Proteins captured with the STXBP5 VAMP-like domain versus GFP alone in human endothelial cells

Human endothelial cells expressed either mEGFP fused to the VAMP-like domain of syntaxin-binding protein 5 (STXBP5, also called tomosyn) or mEGFP alone. The tagged proteins were captured on GFP-nanobody beads. STXBP5 regulates secretion of von Willebrand factor from Weibel-Palade bodies, and its VAMP-like domain resembles the R-SNARE motif of vesicle SNAREs, so it can pair with syntaxins in SNARE-like complexes.

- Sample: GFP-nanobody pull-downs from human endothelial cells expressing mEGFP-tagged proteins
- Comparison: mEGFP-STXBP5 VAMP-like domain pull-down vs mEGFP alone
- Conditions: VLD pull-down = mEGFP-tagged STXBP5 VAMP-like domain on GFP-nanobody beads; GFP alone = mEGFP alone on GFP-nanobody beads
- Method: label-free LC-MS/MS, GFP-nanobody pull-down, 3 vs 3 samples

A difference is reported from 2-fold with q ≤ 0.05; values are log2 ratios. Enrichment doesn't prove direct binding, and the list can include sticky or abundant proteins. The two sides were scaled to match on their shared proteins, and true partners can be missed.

Of 1777 proteins tested, 94 were enriched.

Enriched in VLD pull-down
- STX12 (Syntaxin-12) [Q86Y82]: +12.0, 3/3 agree
- NSF (Vesicle-fusing ATPase) [P46459]: +5.7, 3/3 agree
- STX5 (Syntaxin-5) [Q13190]: +5.2, 3/3 agree
- GOSR2 (Golgi SNAP receptor complex member 2) [O14653]: +4.1, 3/3 agree
- PYCR2 (Pyrroline-5-carboxylate reductase 2) [Q96C36]: +3.3, 3/3 agree
- VTI1B (Vesicle transport through interaction with t-SNAREs homolog 1B) [Q9UEU0]: +3.2, 3/3 agree
- PYCR1 (Pyrroline-5-carboxylate reductase 1, mitochondrial) [P32322]: +2.9, 3/3 agree
- CD59 (CD59 glycoprotein) [P13987]: +2.7, 3/3 agree
- RAB18 (Ras-related protein Rab-18) [Q9NP72]: +2.2, 3/3 agree
- CHCHD3 (MICOS complex subunit MIC19) [Q9NX63]: +2.2, 3/3 agree
- TMED9 (Transmembrane emp24 domain-containing protein 9) [Q9BVK6]: +2.1, 3/3 agree
- PHB1 (Prohibitin 1) [P35232]: +2.0, 3/3 agree
- ATP5F1B (ATP synthase F(1) complex subunit beta, mitochondrial) [P06576]: +1.8, 3/3 agree
- IMMT (MICOS complex subunit MIC60) [Q16891]: +1.8, 3/3 agree
- MYOF (Myoferlin) [Q9NZM1]: +1.8, 3/3 agree
- ATL3 (Atlastin-3) [Q6DD88]: +1.8, 3/3 agree
- STIM1 (Stromal interaction molecule 1) [Q13586]: +1.8, 3/3 agree
- ITGB1 (Integrin beta-1) [P05556]: +1.7, 3/3 agree
- RTN4 (Reticulon-4) [Q9NQC3]: +1.7, 3/3 agree
- TMED10 (Transmembrane emp24 domain-containing protein 10) [P49755]: +1.7, 3/3 agree
- TPM1 (Tropomyosin 1) [H7BYY1]: +1.6, 2/2 agree
- CLEC14A (C-type lectin domain family 14 member A) [Q86T13]: +1.6, 3/3 agree
- BCAP31 (B-cell receptor-associated protein 31) [P51572]: +1.6, 3/3 agree
- RAB21 (Ras-related protein Rab-21) [Q9UL25]: +1.6, 3/3 agree
- ENG (Endoglin) [P17813]: +1.5, 3/3 agree
- CYB5R3 (NADH-cytochrome b5 reductase 3) [P00387]: +1.5, 3/3 agree
- ZFPL1 (Zinc finger protein-like 1) [O95159]: +1.5, 3/3 agree
- S100A16 (Protein S100-A16) [Q96FQ6]: +1.5, 3/3 agree
- RAB1B/RAB1C (Ras-related protein Rab-1B) [Q9H0U4]: +1.5, 3/3 agree
- VDAC2 (Non-selective voltage-gated ion channel VDAC2) [P45880]: +1.4, 3/3 agree
- ITGA5 (Integrin alpha-5) [P08648]: +1.4, 3/3 agree
- KIF20B (Kinesin-like protein KIF20B) [Q96Q89]: +1.4, 3/3 agree
- CKAP4 (Cytoskeleton-associated protein 4) [Q07065]: +1.4, 3/3 agree
- ECI2 (Enoyl-CoA delta isomerase 2) [O75521]: +1.4, 3/3 agree
- EPHA2 (Ephrin type-A receptor 2) [P29317]: +1.3, 3/3 agree
- SRP72 (Signal recognition particle subunit SRP72) [O76094]: +1.3, 3/3 agree
- SEC22B (Vesicle-trafficking protein SEC22b) [O75396]: +1.3, 3/3 agree
- IKBIP (Inhibitor of nuclear factor kappa-B kinase-interacting protein) [Q70UQ0]: +1.3, 3/3 agree
- SRP68 (Signal recognition particle subunit SRP68) [Q9UHB9]: +1.3, 3/3 agree
- ICAM2 (Intercellular adhesion molecule 2) [P13598]: +1.3, 3/3 agree
- BAG2 (BAG family molecular chaperone regulator 2) [O95816]: +1.2, 3/3 agree
- VDAC1 (Non-selective voltage-gated ion channel VDAC1) [P21796]: +1.2, 3/3 agree
- CANX (Calnexin) [P27824]: +1.2, 3/3 agree
- PTRH2 (Peptidyl-tRNA hydrolase 2, mitochondrial) [Q9Y3E5]: +1.2, 3/3 agree
- SPCS2 (Signal peptidase complex subunit 2) [Q15005]: +1.2, 3/3 agree
- DPY19L1 (Protein C-mannosyl-transferase DPY19L1) [Q2PZI1]: +1.2, 3/3 agree
- CNN2 (Calponin-2) [Q99439]: +1.2, 3/3 agree
- GNAI2 (Guanine nucleotide-binding protein G(i) subunit alpha-2) [P04899]: +1.2, 3/3 agree
- TARDBP (TAR DNA-binding protein 43) [Q13148]: +1.1, 3/3 agree
- STOML2 (Stomatin-like protein 2, mitochondrial) [Q9UJZ1]: +1.1, 3/3 agree
- COMT (Catechol O-methyltransferase) [P21964]: +1.1, 3/3 agree
- RAB7A (Ras-related protein Rab-7a) [P51149]: +1.1, 3/3 agree
- EIF4G2 (Eukaryotic translation initiation factor 4 gamma 2) [P78344]: +1.1, 3/3 agree
- HSPA8 (Heat shock cognate 71 kDa protein) [P11142]: +1.1, 3/3 agree
- CDC42BPB (Serine/threonine-protein kinase MRCK beta) [Q9Y5S2]: +1.1, 3/3 agree
- ATP2A2 (Sarcoplasmic/endoplasmic reticulum calcium ATPase 2) [P16615]: +1.1, 3/3 agree
- RAB8B (Ras-related protein Rab-8B) [Q92930]: +1.1, 3/3 agree
- SCAMP3 (Secretory carrier-associated membrane protein 3) [O14828]: +1.0, 3/3 agree
- ILVBL (2-hydroxyacyl-CoA lyase 2) [A1L0T0]: +1.0, 3/3 agree
- PHB2 (Prohibitin-2) [Q99623]: +1.0, 3/3 agree
- HNRNPU (Heterogeneous nuclear ribonucleoprotein U) [Q00839]: +1.0, 3/3 agree

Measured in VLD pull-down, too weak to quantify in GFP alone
- STXBP5 (Syntaxin-binding protein 5) [Q5T5C0]: 3/3 replicates
- SCFD1 (Sec1 family domain-containing protein 1) [Q8WVM8]: 3/3 replicates
- STX8 (Syntaxin-8) [Q9UNK0]: 3/3 replicates
- NBAS (NBAS subunit of NRZ tethering complex) [A2RRP1]: 3/3 replicates
- SNAP29 (Synaptosomal-associated protein 29) [O95721]: 3/3 replicates
- LAMA3 (Laminin subunit alpha-3) [Q16787]: 3/3 replicates
- VPS45 (Vacuolar protein sorting-associated protein 45) [Q9NRW7]: 3/3 replicates
- BET1L (BET1-like protein) [Q9NYM9]: 3/3 replicates
- NAPA (Alpha-soluble NSF attachment protein) [P54920]: 3/3 replicates
- STX4 (Syntaxin-4) [Q12846]: 3/3 replicates
- STX18 (Syntaxin-18) [Q9P2W9]: 3/3 replicates
- NAPG (Gamma-soluble NSF attachment protein) [Q99747]: 3/3 replicates
- STX6 (Syntaxin-6) [O43752]: 3/3 replicates
- SCFD2 (Sec1 family domain-containing protein 2) [Q8WU76]: 3/3 replicates
- BNIP1 (Vesicle transport protein SEC20) [Q12981]: 3/3 replicates
- ELOVL1 (Very long chain fatty acid elongase 1) [Q9BW60]: 3/3 replicates
- USE1 (Vesicle transport protein USE1) [Q9NZ43]: 3/3 replicates
- STX10 (Syntaxin-10) [O60499]: 3/3 replicates
- MACF1 (Microtubule-actin cross-linking factor 1, isoforms 1/2/3/4/5) [Q9UPN3]: 3/3 replicates
- SNAP47 (Synaptosomal-associated protein 47) [Q5SQN1]: 3/3 replicates
- STX17 (Syntaxin-17) [P56962]: 3/3 replicates
- TPM2 (Tropomyosin beta chain) [P07951]: 3/3 replicates
- COX20 (Cytochrome c oxidase assembly protein COX20, mitochondrial) [Q5RI15]: 3/3 replicates
- PCID2 (PCI domain-containing protein 2) [Q5JVF3]: 3/3 replicates
- HSP90AB2P (Putative heat shock protein HSP 90-beta 2) [Q58FF8]: 3/3 replicates
- BAX (Apoptosis regulator BAX) [Q07812]: 3/3 replicates
- TPD52L2 (Tumor protein D54) [O43399]: 3/3 replicates
- MMS19 (MMS19 nucleotide excision repair protein homolog) [Q96T76]: 3/3 replicates
- HOXA4 (Homeobox protein Hox-A4) [Q00056]: 3/3 replicates
- PFN1 (Profilin-1) [P07737]: 3/3 replicates
- EMC2 (ER membrane protein complex subunit 2) [Q15006]: 3/3 replicates
- C18orf21 (UPF0711 protein C18orf21) [Q32NC0]: 3/3 replicates
- CD44 (CD44 antigen) [P16070]: 3/3 replicates

The proteins enriched with the domain include many SNARE machinery components: syntaxins 4, 5, 8, 12, 17 and 18, GOSR2, VTI1B, BET1L and SNAP29, together with the disassembly factors NSF, NAPA and NAPG and the Sec1/Munc18 proteins SCFD1 and VPS45. Smaller enrichments of mitochondrial and ER membrane proteins, such as prohibitin, ATP synthase beta and calnexin, may reflect nonspecific binding of membranes.